# Pseudomonas putida PP_0886 (DUF541 domain-containing protein)

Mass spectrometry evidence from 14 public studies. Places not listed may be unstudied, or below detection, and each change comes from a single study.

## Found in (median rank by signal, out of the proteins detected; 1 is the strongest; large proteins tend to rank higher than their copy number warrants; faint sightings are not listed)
- cultured cells | no. 920 of 2000 (14 studies, middle half 830 to 1200)

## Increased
- engineered Pseudomonas putida KT2440 strain grown in M9 minimal medium | p-coumarate added to D-alanine and L-malate vs D-alanine and L-malate alone | 1.9-fold (n=3)
- Pseudomonas putida KT2440 wild-type strain cultures | acetate vs glucose as carbon source | 5.9-fold (n=3)
- Pseudomonas putida KT2440 wild-type strain cultures | glucose with acetate vs glucose alone | 4.2-fold (n=3)
- Pseudomonas putida KT2440 cells in early exponential growth | 0.2 mM NaF vs no NaF in crcB deletion | 2-fold (n=3)

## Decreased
- engineered Pseudomonas putida KT2440 strain grown in M9 minimal medium | L-malate added to D-alanine vs D-alanine alone | 1.5-fold (n=3)
- Pseudomonas putida KT2440 CRISPRi strains engineered for isoprenol production | CRISPRi PP_0368+PP_0812+PP_0814 vs control strain | 1.6-fold (n=3)
- Pseudomonas putida KT2440 CRISPRi strains engineered for isoprenol production | CRISPRi PP_0751+PP_0814+PP_4189 vs control strain | 1.7-fold (n=3)
- Pseudomonas putida KT2440 CRISPRi strains engineered for isoprenol production | CRISPRi PP_0751+PP_1317 vs control strain | 2.1-fold (n=3)
- Pseudomonas putida KT2440 CRISPRi strains engineered for isoprenol production | CRISPRi PP_0751+PP_2136 vs control strain | 1.5-fold (n=3)
- Pseudomonas putida KT2440 CRISPRi strains engineered for isoprenol production | CRISPRi PP_0812+PP_2136 vs control strain | 1.5-fold (n=3)
- genome-reduced Pseudomonas putida KT2440 SEM1.4 cells grown on acetate minimal medium | acetate-evolved clone vs parental strain, both grown in 100 mM acetate | 4.8-fold (n=4)
- genome-reduced Pseudomonas putida KT2440 SEM1.4 cells grown on acetate minimal medium | gacA E197K and fabB L77P double mutant vs parental strain, both grown in 100 mM acetate | 2.4-fold (n=4)